## Proteins of black soldier fly (Hermetia illucens) eggs (1 to 361 of 2527)

Black soldier fly eggs were lyophilized, ground and analysed by shotgun proteomics against the Hermetia illucens protein database. The black soldier fly is farmed for its larvae, which convert organic waste into protein- and fat-rich biomass. At this stage the embryo develops inside a chorion, drawing on yolk that was loaded by the mother.

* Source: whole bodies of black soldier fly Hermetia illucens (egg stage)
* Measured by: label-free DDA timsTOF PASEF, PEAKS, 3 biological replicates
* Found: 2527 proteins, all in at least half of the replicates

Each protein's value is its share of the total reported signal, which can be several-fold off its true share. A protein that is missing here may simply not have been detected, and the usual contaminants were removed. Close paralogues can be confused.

protein starmaker-like (XP_037919713.1): 3.1%; endoplasmic reticulum chaperone BiP (XP_037917122.1): 3%; heat shock protein 27-like (XP_037908218.1): 2.9%; lipid storage droplets surface-binding protein 2 (XP_037918949.1): 2.7%; glyceraldehyde-3-phosphate dehydrogenase 2 (XP_037906294.1): 2.4%; aldehyde dehydrogenase mitochondrial (XP_037914605.1): 2.1%; tubulin alpha-8 chain (XP_037906089.1): 2%; putative vitellogenin receptor (XP_037926969.1): 1.8%; 4-aminobutyrate aminotransferase mitochondrial (XP_037905604.1): 1.8%; glutathione S-transferase (XP_037918274.1): 1.7%; farnesol dehydrogenase-like (XP_037923049.1): 1.5%; 14-3-3 protein epsilon (XP_037922497.1): 1.4%; elongation factor 1-alpha 1 (XP_037927136.1): 1.3%; polyadenylate-binding protein isoform X1 (XP_037915554.1): 1.3%; ATP synthase subunit alpha mitochondrial (XP_037906174.1): 1.2%; peptidyl-prolyl cis-trans isomerase (XP_037921909.1): 1.2%; aspartate aminotransferase mitochondrial (XP_037914315.1): 1.2%; ATP synthase subunit beta mitochondrial (XP_037925575.1): 1.1%; 'probable deoxyuridine 5''-triphosphate nucleotidohydrolase (XP_037910774.1): 1.1%; 2-hydroxyacyl-CoA lyase 1 (XP_037915639.1): 1.1%; guanine nucleotide-binding protein subunit beta-like protein (XP_037926885.1): 1%; ferritin subunit (XP_037912834.1): 1%; aldehyde dehydrogenase X mitochondrial-like (XP_037924316.1): 1%, detected in 2 of 3.
larval serum protein 2-like (XP_037910598.1): 0.99%; chorion peroxidase (XP_037923459.1): 0.99%; aminopeptidase N (XP_037909386.1): 0.98%; myotubularin-related protein 14 (XP_037926706.1): 0.93%; transketolase-like protein 2 (XP_037923196.1): 0.91%; 60S acidic ribosomal protein P0 (XP_037906546.1): 0.82%; glycogen phosphorylase (XP_037904052.1): 0.81%; trans-1 2-dihydrobenzene-1 2-diol dehydrogenase-like (XP_037910785.1): 0.76%; 40S ribosomal protein S4 (XP_037907895.1): 0.72%; protein D2-like (XP_037911244.1): 0.7%; tubulin beta-1 chain (XP_037916849.1): 0.65%; 60S ribosomal protein L4 (XP_037910281.1): 0.61%; D-3-phosphoglycerate dehydrogenase (XP_037902836.1): 0.59%; dihydrolipoyl dehydrogenase mitochondrial (XP_037906066.1): 0.58%; prolyl endopeptidase (XP_037911131.1): 0.57%; heat shock protein 27-like (XP_037907149.1): 0.56%; 26S proteasome non-ATPase regulatory subunit 7 (XP_037915928.1): 0.55%; protein disulfide-isomerase A6 homolog (XP_037924350.1): 0.55%; S-phase kinase-associated protein 1-like (XP_037921087.1): 0.53%; hsc70-interacting protein 1-like (XP_037920678.1): 0.5%; proteasome subunit alpha type-1 (XP_037910302.1): 0.5%; puromycin-sensitive aminopeptidase-like (XP_037907663.1): 0.5%; protein mini spindles isoform X3 (XP_037921961.1): 0.48%.
dihydroorotate dehydrogenase (quinone) mitochondrial (XP_037924719.1): 0.48%; phospholipase A-2-activating protein (XP_037922423.1): 0.47%; uncharacterized protein LOC119646363 (XP_037902728.1): 0.46%; nuclear migration protein nudC (XP_037905208.1): 0.45%; 26S proteasome regulatory subunit 6A-B (XP_037911842.1): 0.43%; omega-amidase NIT2-like (XP_037913156.1): 0.43%; uncharacterized protein CG16817 (XP_037923086.1): 0.42%; ATP-dependent RNA helicase bel (XP_037922317.1): 0.42%; leucine-rich PPR motif-containing protein mitochondrial (XP_037911481.1): 0.38%; glutathione S-transferase 1-like (XP_037916763.1): 0.36%; xaa-Pro aminopeptidase ApepP isoform X2 (XP_037920466.1): 0.35%; 40S ribosomal protein SA (XP_037919657.1): 0.35%; 40S ribosomal protein S3a (XP_037911950.1): 0.34%; ubiquitin-conjugating enzyme E2 variant 1 (XP_037906677.1): 0.34%; 60S ribosomal protein L23 (XP_037921058.1): 0.34%; 40S ribosomal protein S17 (XP_037905794.1): 0.33%; malate dehydrogenase mitochondrial (XP_037924916.1): 0.32%; cathepsin B (XP_037921913.1): 0.32%; esterase E4 (XP_037916237.1): 0.32%; dynactin subunit 2 (XP_037917673.1): 0.32%; ATP synthase subunit d mitochondrial (XP_037925781.1): 0.32%; complement component 1 Q subcomponent-binding protein mitochondrial (XP_037916271.1): 0.32%; 60S ribosomal protein L14 (XP_037908390.1): 0.31%.
heterogeneous nuclear ribonucleoprotein A1-like (XP_037903395.1): 0.31%; protein piwi (XP_037908712.1): 0.31%; ATP synthase subunit b mitochondrial isoform X1 (XP_037906041.1): 0.31%; nedd8-activating enzyme E1 regulatory subunit (XP_037905461.1): 0.3%; 4-hydroxybutyrate coenzyme A transferase (XP_037910540.1): 0.29%; 26S proteasome non-ATPase regulatory subunit 13 (XP_037913259.1): 0.29%; B-cell receptor-associated protein 31 (XP_037906451.1): 0.28%; ubiquitin carboxyl-terminal hydrolase isozyme L5 (XP_037908188.1): 0.28%; 40S ribosomal protein S7 (XP_037915751.1): 0.28%; mitochondrial-processing peptidase subunit beta (XP_037910903.1): 0.28%; secernin-2 (XP_037922925.1): 0.28%; electron transfer flavoprotein subunit alpha mitochondrial (XP_037923790.1): 0.27%; histone H2B (XP_037919281.1): 0.27%; uncharacterized protein C05D11.1-like (XP_037916700.1): 0.26%; stomatin-like protein 2 mitochondrial (XP_037916633.1): 0.26%; centrosomin isoform X2 (XP_037916384.1): 0.26%, detected in 2 of 3; microsomal triglyceride transfer protein large subunit (XP_037923239.1): 0.26%; serine--tRNA ligase cytoplasmic (XP_037927094.1): 0.25%; 60S ribosomal protein L7 (XP_037911116.1): 0.25%; ATP-binding cassette sub-family F member 3 (XP_037906887.1): 0.25%; NADH dehydrogenase [ubiquinone] 1 alpha subcomplex subunit 10 mitochondrial (XP_037916883.1): 0.25%; NSFL1 cofactor p47 (XP_037902926.1): 0.24%; molybdopterin synthase catalytic subunit (XP_037913376.1): 0.24%.
actin-related protein 2/3 complex subunit 1A-B (XP_037910230.1): 0.24%; ADP-ribosylation factor 1 (XP_037908939.1): 0.24%; cytoplasmic dynein 1 light intermediate chain 2 (XP_037920634.1): 0.24%; indole-3-acetaldehyde oxidase-like isoform X1 (XP_037902814.1): 0.23%; T-complex protein 1 subunit delta (XP_037926697.1): 0.22%; methionine aminopeptidase 2 (XP_037909370.1): 0.22%; nucleoplasmin-like protein isoform X2 (XP_037909439.1): 0.21%; rho GTPase-activating protein 92B (XP_037923120.1): 0.21%; uncharacterized protein LOC119652820 (XP_037913075.1): 0.21%; glutathione S-transferase theta-1-like (XP_037920567.1): 0.21%; grpE protein homolog mitochondrial (XP_037917728.1): 0.2%; succinate--CoA ligase (XP_037913750.1): 0.2%; 60S ribosomal protein L26 (XP_037908238.1): 0.2%; eukaryotic translation initiation factor 4H isoform X3 (XP_037914136.1): 0.2%; adipocyte plasma membrane-associated protein (XP_037910728.1): 0.19%; phosphatidylinositol-binding clathrin assembly protein LAP isoform X15 (XP_037925051.1): 0.19%, detected in 2 of 3; multifunctional protein ADE2 isoform X2 (XP_037919063.1): 0.19%; ornithine aminotransferase mitochondrial (XP_037920740.1): 0.18%; probable enoyl-CoA hydratase mitochondrial (XP_037916592.1): 0.18%; flavin reductase (NADPH) (XP_037912814.1): 0.18%; TP53-binding protein 1-like (XP_037914213.1): 0.18%; V-type proton ATPase subunit H isoform X2 (XP_037909596.1): 0.18%; barrier-to-autointegration factor (XP_037926717.1): 0.18%.
enhancer of mRNA-decapping protein 3 isoform X1 (XP_037906851.1): 0.18%; ras-related protein Rab-1A (XP_037909972.1): 0.18%; dnaJ homolog subfamily A member 2 (XP_037927006.1): 0.18%; SUMO-activating enzyme subunit 1 (XP_037922981.1): 0.17%; splicing factor 3A subunit 1 (XP_037924249.1): 0.17%; 40S ribosomal protein S28 (XP_037919932.1): 0.17%; probable prefoldin subunit 6 (XP_037906518.1): 0.17%; 60S ribosomal protein L23a (XP_037907137.1): 0.16%; dihydropteridine reductase (XP_037907557.1): 0.16%; delta-1-pyrroline-5-carboxylate dehydrogenase mitochondrial isoform X2 (XP_037926166.1): 0.16%; NADH dehydrogenase [ubiquinone] iron-sulfur protein 3 mitochondrial (XP_037908594.1): 0.16%; ATP-dependent RNA helicase p62-like isoform X1 (XP_037925928.1): 0.16%; protein SGT1 homolog (XP_037926231.1): 0.16%; peptidyl-prolyl cis-trans isomerase FKBP8 isoform X2 (XP_037923850.1): 0.15%; alpha-endosulfine (XP_037905556.1): 0.15%; bifunctional glutamate/proline--tRNA ligase (XP_037913663.1): 0.15%; sarcosine dehydrogenase mitochondrial (XP_037917021.1): 0.14%; coatomer subunit alpha isoform X2 (XP_037915467.1): 0.14%; c-Myc-binding protein (XP_037922455.1): 0.14%; 26S proteasome non-ATPase regulatory subunit 14 (XP_037902523.1): 0.14%; probable cytochrome P450 6a20 (XP_037923328.1): 0.14%; protein obstructor-E isoform X1 (XP_037919331.1): 0.14%; lysosomal aspartic protease-like (XP_037923242.1): 0.14%.
tubulin gamma-1 chain (XP_037910877.1): 0.13%; beclin 1-associated autophagy-related key regulator (XP_037912161.1): 0.13%; transmembrane protein 256-like (XP_037924067.1): 0.13%; ran-binding protein 16 (XP_037920692.1): 0.13%; RNA polymerase II transcriptional coactivator (XP_037915912.1): 0.13%; sex-regulated protein janus-A-like isoform X2 (XP_037923724.1): 0.13%; MD-2-related lipid-recognition protein-like (XP_037916325.1): 0.13%; 60S ribosomal protein L35a (XP_037924729.1): 0.13%; 60S ribosomal protein L12 (XP_037918948.1): 0.13%; serine/threonine-protein phosphatase 5 (XP_037912550.1): 0.13%; ran-binding proteins 9/10 homolog isoform X2 (XP_037914463.1): 0.12%; xaa-Pro dipeptidase (XP_037913844.1): 0.12%; cAMP-dependent protein kinase catalytic subunit 1 (XP_037906217.1): 0.12%; ribose-phosphate pyrophosphokinase 1 isoform X5 (XP_037907619.1): 0.12%; geranylgeranyl transferase type-1 subunit beta (XP_037902462.1): 0.12%; eukaryotic translation initiation factor eIF1 (XP_037905096.1): 0.12%; 60S ribosomal protein L31 (XP_037915636.1): 0.12%; 60S ribosomal protein L3 (XP_037923122.1): 0.12%; low molecular weight phosphotyrosine protein phosphatase 1-like (XP_037915844.1): 0.12%; putative peptidyl-prolyl cis-trans isomerase dodo (XP_037926823.1): 0.11%; ruvB-like helicase 2 (XP_037913219.1): 0.11%; electron transfer flavoprotein subunit beta (XP_037910482.1): 0.11%; MICOS complex subunit Mic60 isoform X2 (XP_037909381.1): 0.11%, detected in 2 of 3.
'cytosolic purine 5''-nucleotidase isoform X4 (XP_037920040.1): 0.11%, detected in 2 of 3; DNA replication licensing factor MCM4 (XP_037924561.1): 0.11%; vigilin (XP_037903047.1): 0.11%; epidermal growth factor receptor substrate 15-like 1 isoform X2 (XP_037902605.1): 0.11%; polyadenylate-binding protein-interacting protein 1 isoform X2 (XP_037915925.1): 0.11%; leukocyte elastase inhibitor-like (XP_037922535.1): 0.11%; DNA ligase 1 isoform X1 (XP_037916527.1): 0.11%; DNA replication licensing factor Mcm2 (XP_037923977.1): 0.11%; delta(3 5)-Delta(2 4)-dienoyl-CoA isomerase mitochondrial (XP_037920403.1): 0.11%; ubiquitin-conjugating enzyme E2 G2 (XP_037915930.1): 0.11%; thymidylate kinase (XP_037909705.1): 0.11%; A-kinase anchor protein 200 (XP_037927185.1): 0.11%; gelsolin isoform X2 (XP_037922767.1): 0.11%; hydroxyacylglutathione hydrolase mitochondrial isoform X2 (XP_037905002.1): 0.1%, detected in 2 of 3; protein transport protein Sec61 subunit alpha (XP_037910285.1): 0.1%; ATP-dependent helicase brm isoform X2 (XP_037904297.1): 0.1%; vitellogenin-A1-like (XP_037926124.1): 0.1%; guanine nucleotide-binding protein subunit beta-1 (XP_037925305.1): 0.1%; GTP-binding protein Rheb homolog (XP_037923887.1): 0.1%; FK506-binding protein 2 isoform X2 (XP_037919632.1): 0.1%, detected in 2 of 3; WD repeat and FYVE domain-containing protein 2 (XP_037911107.1): 0.1%; asparagine--tRNA ligase cytoplasmic (XP_037922869.1): 0.099%; rho GTPase-activating protein 68F (XP_037904732.1): 0.097%, detected in 2 of 3.
probable 3-hydroxyisobutyrate dehydrogenase mitochondrial (XP_037926821.1): 0.096%; syntaxin-7 (XP_037905649.1): 0.096%; malate dehydrogenase cytoplasmic (XP_037903933.1): 0.096%; cytochrome c oxidase subunit 7A mitochondrial (XP_037912769.1): 0.095%; eukaryotic translation initiation factor 3 subunit C (XP_037914782.1): 0.092%; 60S ribosomal protein L13a (XP_037924432.1): 0.092%; lipase member I-like (XP_037903034.1): 0.09%; 40S ribosomal protein S29 (XP_037913200.1): 0.089%; prefoldin subunit 1 (XP_037909894.1): 0.088%; protein phosphatase 1 regulatory subunit 7-like isoform X2 (XP_037920436.1): 0.088%; small ubiquitin-related modifier 3 isoform X2 (XP_037920374.1): 0.088%; maternal protein tudor isoform X5 (XP_037923863.1): 0.088%; ran-binding protein 3 isoform X1 (XP_037912826.1): 0.087%; 40S ribosomal protein S15Aa (XP_037921225.1): 0.086%; serine protease HTRA2 mitochondrial-like (XP_037909541.1): 0.086%; rab3 GTPase-activating protein catalytic subunit (XP_037903394.1): 0.086%; ubiquitin fusion degradation protein 1 homolog (XP_037905827.1): 0.085%; coiled-coil domain-containing protein 6 (XP_037904367.1): 0.084%; peroxisomal acyl-coenzyme A oxidase 3 (XP_037913440.1): 0.084%; 'uridine 5''-monophosphate synthase (XP_037923595.1): 0.084%; mitochondrial import receptor subunit TOM20 homolog (XP_037905957.1): 0.083%; proteasome activator complex subunit 3 (XP_037921924.1): 0.083%; tryptophan--tRNA ligase cytoplasmic (XP_037920556.1): 0.082%.
coatomer subunit beta (XP_037919165.1): 0.081%; ATPase family AAA domain-containing protein 3A homolog (XP_037923467.1): 0.081%; ATP-binding cassette sub-family E member 1 (XP_037907284.1): 0.08%; ras-related protein Rab-38 isoform X4 (XP_037910157.1): 0.079%, detected in 2 of 3; actin-related protein 2/3 complex subunit 4 (XP_037908135.1): 0.078%; E3 ubiquitin-protein ligase Kcmf1 (XP_037924927.1): 0.078%; short/branched chain specific acyl-CoA dehydrogenase mitochondrial (XP_037906043.1): 0.076%; actin-related protein 2/3 complex subunit 2 (XP_037909973.1): 0.076%; immunoglobulin-binding protein 1 (XP_037911133.1): 0.075%; reticulocyte-binding protein 2 homolog a isoform X11 (XP_037905944.1): 0.073%; farnesol dehydrogenase-like (XP_037926799.1): 0.071%; GTP-binding protein 128up (XP_037918008.1): 0.071%; uncharacterized protein LOC119654127 (XP_037915218.1): 0.071%; ribosome-recycling factor mitochondrial (XP_037907977.1): 0.071%; aurora kinase C (XP_037923468.1): 0.071%; glutathione S-transferase 1-1 (XP_037912798.1): 0.07%; ras-related protein Rab-5B (XP_037903052.1): 0.07%; V-type proton ATPase 16 kDa proteolipid subunit (XP_037917026.1): 0.07%; clathrin light chain isoform X4 (XP_037918059.1): 0.069%, detected in 2 of 3; electron transfer flavoprotein-ubiquinone oxidoreductase mitochondrial (XP_037922360.1): 0.069%; nucleoporin seh1 (XP_037902789.1): 0.067%; aldehyde dehydrogenase dimeric NADP-preferring isoform X6 (XP_037903615.1): 0.067%, detected in 2 of 3; protein SMG9 isoform X2 (XP_037914328.1): 0.067%.
protein groucho-like (XP_037914487.1): 0.065%; apolipophorins (XP_037925743.1): 0.065%; 'pseudouridine-5''-phosphate glycosidase (XP_037924318.1): 0.064%; thioredoxin domain-containing protein 17 (XP_037920533.1): 0.063%; vacuolar protein sorting-associated protein 4 (XP_037926553.1): 0.061%; nicalin (XP_037923584.1): 0.061%; isocitrate dehydrogenase (XP_037913575.1): 0.061%; glycerophosphocholine phosphodiesterase GPCPD1 isoform X1 (XP_037906612.1): 0.06%; chromosome-associated kinesin KIF4 (XP_037921886.1): 0.059%; NADH-cytochrome b5 reductase 2 (XP_037905501.1): 0.059%; kinesin-like protein subito (XP_037923922.1): 0.059%; aladin (XP_037920064.1): 0.058%; ADP-ribosylation factor GTPase-activating protein 3 (XP_037905753.1): 0.058%; glutathione S-transferase theta-3-like (XP_037921129.1): 0.057%; protein wech (XP_037903991.1): 0.057%; armadillo repeat-containing protein 8-like (XP_037908184.1): 0.056%; 6-pyruvoyl tetrahydrobiopterin synthase (XP_037912779.1): 0.056%; ubiquitin thioesterase OTU1 (XP_037905307.1): 0.056%; cytosol aminopeptidase-like isoform X4 (XP_037917143.1): 0.056%; vacuole membrane protein 1-like isoform X3 (XP_037914304.1): 0.054%; 26S proteasome non-ATPase regulatory subunit 9 (XP_037919489.1): 0.054%; WD repeat-containing protein 26 homolog (XP_037904452.1): 0.054%; U6 snRNA-associated Sm-like protein LSm1 (XP_037914612.1): 0.053%.
egl nine homolog 1 isoform X1 (XP_037922514.1): 0.052%; geranylgeranyl transferase type-2 subunit alpha (XP_037917284.1): 0.05%; lysine-specific demethylase lid isoform X1 (XP_037925500.1): 0.05%, detected in 2 of 3; putative apoptosis-inducing factor 1 mitochondrial isoform X2 (XP_037926539.1): 0.05%, detected in 2 of 3; NADH dehydrogenase [ubiquinone] 1 beta subcomplex subunit 10 (XP_037919848.1): 0.05%; UDP-glucose 6-dehydrogenase (XP_037907628.1): 0.049%; RNA-binding protein 8A (XP_037919453.1): 0.048%; protein sel-1 homolog 1 (XP_037911027.1): 0.047%; nuclear pore complex protein Nup50 isoform X2 (XP_037919346.1): 0.047%; ubiquitin-protein ligase E3A isoform X2 (XP_037904489.1): 0.047%; LIM domain-containing protein jub isoform X2 (XP_037919710.1): 0.047%; adenosine kinase isoform X2 (XP_037904785.1): 0.047%; ribulose-phosphate 3-epimerase (XP_037902611.1): 0.047%; glutamate-rich WD repeat-containing protein 1 (XP_037913832.1): 0.047%; probable small nuclear ribonucleoprotein G (XP_037916679.1): 0.047%; uncharacterized protein LOC119653509 (XP_037914097.1): 0.047%; seipin (XP_037920774.1): 0.046%, detected in 2 of 3; NECAP-like protein CG9132 (XP_037921894.1): 0.045%; ATP-dependent DNA helicase 2 subunit 1 (XP_037913863.1): 0.045%; DNA polymerase alpha catalytic subunit (XP_037924920.1): 0.045%, detected in 2 of 3; eukaryotic translation initiation factor 2D (XP_037915914.1): 0.045%; ADP-ribosylation factor-like protein 1 (XP_037905186.1): 0.045%; sulfhydryl oxidase 1 (XP_037913229.1): 0.045%.
caltractin-like (XP_037910655.1): 0.045%; replication factor C subunit 3 (XP_037919379.1): 0.044%; MICOS complex subunit MIC13 homolog QIL1 (XP_037908830.1): 0.044%; uncharacterized protein LOC119655759 (XP_037917743.1): 0.043%; programmed cell death protein 6 (XP_037910707.1): 0.043%; copper transport protein ATOX1 (XP_037906983.1): 0.043%; inner centromere protein (XP_037918391.1): 0.043%; angiotensin-converting enzyme (XP_037911988.1): 0.043%; UDP-N-acetylglucosamine--peptide N-acetylglucosaminyltransferase 110 kDa subunit (XP_037903509.1): 0.043%; cyclin-dependent kinase 9 (XP_037903327.1): 0.042%; glycerol-3-phosphate acyltransferase 1 mitochondrial isoform X2 (XP_037909776.1): 0.042%, detected in 2 of 3; ras-related protein Rap1 (XP_037926088.1): 0.041%; sorting nexin lst-4 (XP_037905384.1): 0.04%; ATP-dependent RNA helicase DDX42 (XP_037915624.1): 0.04%, detected in 2 of 3; 60 kDa SS-A/Ro ribonucleoprotein (XP_037915501.1): 0.04%; mRNA export factor (XP_037917534.1): 0.04%, detected in 2 of 3; thioredoxin mitochondrial (XP_037906728.1): 0.039%; fumarylacetoacetase (XP_037908961.1): 0.039%; coatomer subunit zeta-1 (XP_037908498.1): 0.039%; disheveled-associated activator of morphogenesis 1 isoform X4 (XP_037915649.1): 0.039%; GDP-mannose 4 6 dehydratase (XP_037906141.1): 0.039%; chitinase domain-containing protein 1 (XP_037916538.1): 0.039%; ubiquitin-like protein 7 (XP_037922502.1): 0.039%.
phytanoyl-CoA dioxygenase domain-containing protein 1 homolog (XP_037910533.1): 0.038%; chitooligosaccharidolytic beta-N-acetylglucosaminidase isoform X3 (XP_037908555.1): 0.038%; histone chaperone asf1 (XP_037907029.1): 0.037%; glycylpeptide N-tetradecanoyltransferase (XP_037905469.1): 0.037%; plexin-A2 (XP_037926139.1): 0.037%; 4-coumarate--CoA ligase 1 (XP_037910000.1): 0.037%; male-specific lethal 3 homolog (XP_037908917.1): 0.036%; chromatin complexes subunit BAP18 (XP_037902672.1): 0.034%; ATP-dependent zinc metalloprotease YME1L isoform X3 (XP_037904050.1): 0.034%; protein kinase C and casein kinase substrate in neurons protein 1 isoform X1 (XP_037904093.1): 0.034%, detected in 2 of 3; phosphatidate phosphatase LPIN2 isoform X3 (XP_037924812.1): 0.033%; probable cytochrome P450 4d14 (XP_037921088.1): 0.033%; protein yellow (XP_037906312.1): 0.033%; Golgi reassembly-stacking protein 2 (XP_037921741.1): 0.033%, detected in 2 of 3; probable serine hydrolase (XP_037905264.1): 0.032%; protein singed (XP_037920158.1): 0.032%; plexin domain-containing protein 2 isoform X2 (XP_037918633.1): 0.032%; cleavage and polyadenylation specificity factor subunit 5 (XP_037904320.1): 0.032%; serine/threonine-protein phosphatase 4 regulatory subunit 2 isoform X2 (XP_037917612.1): 0.031%, detected in 2 of 3; thialysine N-epsilon-acetyltransferase isoform X1 (XP_037924082.1): 0.031%; eukaryotic translation initiation factor 4B isoform X2 (XP_037922001.1): 0.031%; nuclear export mediator factor NEMF homolog (XP_037910823.1): 0.031%, detected in 2 of 3; arrestin domain-containing protein 2 (XP_037923771.1): 0.03%.
synaptosomal-associated protein 29 (XP_037925073.1): 0.03%, detected in 2 of 3; GILT-like protein 1 (XP_037919711.1): 0.03%; NADH-ubiquinone oxidoreductase subunit 8 (XP_037923038.1): 0.03%; methionine aminopeptidase 1D mitochondrial (XP_037910224.1): 0.03%; probable NADH dehydrogenase [ubiquinone] 1 alpha subcomplex subunit 12 (XP_037922508.1): 0.03%; recombination repair protein 1 isoform X1 (XP_037910603.1): 0.03%; uncharacterized protein YJR142W (XP_037912695.1): 0.03%; AP-1 complex subunit mu-1 (XP_037925783.1): 0.029%; glycogenin-1 isoform X2 (XP_037903457.1): 0.029%; 28S ribosomal protein S22 mitochondrial (XP_037902846.1): 0.029%; mitochondrial import inner membrane translocase subunit Tim10 (XP_037917837.1): 0.029%; unconventional myosin ID (XP_037909918.1): 0.029%, detected in 2 of 3; NADH dehydrogenase [ubiquinone] iron-sulfur protein 4 mitochondrial (XP_037924124.1): 0.029%; heterogeneous nuclear ribonucleoprotein H-like (XP_037903116.1): 0.029%; GPI transamidase component PIG-S-like isoform X1 (XP_037923764.1): 0.029%, detected in 2 of 3; 39S ribosomal protein L3 mitochondrial (XP_037919527.1): 0.028%; cytochrome b5-like isoform X2 (XP_037914967.1): 0.028%; cytochrome c oxidase assembly protein COX15 homolog (XP_037915369.1): 0.028%; BRCA1-associated protein (XP_037922576.1): 0.028%; glutaredoxin-related protein 5 mitochondrial (XP_037913890.1): 0.027%; protein FAM114A2 (XP_037924150.1): 0.027%; uncharacterized protein LOC119653636 (XP_037914345.1): 0.027%, detected in 2 of 3; phosphoglycerate mutase 2-like (XP_037912737.1): 0.027%.
casein kinase II subunit beta (XP_037914610.1): 0.026%; serpin B4-like isoform X3 (XP_037923511.1): 0.026%; tubulin--tyrosine ligase-like protein 12 (XP_037912791.1): 0.026%; protein PBDC1 (XP_037906537.1): 0.026%, detected in 2 of 3; uncharacterized protein LOC119661478 (XP_037926770.1): 0.026%, detected in 2 of 3; 28S ribosomal protein S9 mitochondrial (XP_037922532.1): 0.026%; F-actin-capping protein subunit beta (XP_037926563.1): 0.025%; serine/threonine-protein phosphatase 4 catalytic subunit (XP_037917230.1): 0.025%; omega-amidase NIT2-like (XP_037910808.1): 0.025%; chromobox protein homolog 1-like isoform X2 (XP_037915488.1): 0.025%; kelch-like protein 5 (XP_037920013.1): 0.025%; vesicle-trafficking protein SEC22b isoform X1 (XP_037918525.1): 0.025%; protein dpy-30 homolog (XP_037926641.1): 0.025%, detected in 2 of 3; F-actin-capping protein subunit alpha (XP_037922744.1): 0.025%; exosome RNA helicase MTR4 (XP_037909392.1): 0.024%; dyslexia-associated protein KIAA0319-like protein (XP_037909291.1): 0.024%.

Egg-provisioning proteins rank high, including a putative vitellogenin receptor, lipid storage droplet protein 2 and chorion peroxidase. Small heat shock proteins of the Hsp27 type and the ER chaperone BiP are also prominent.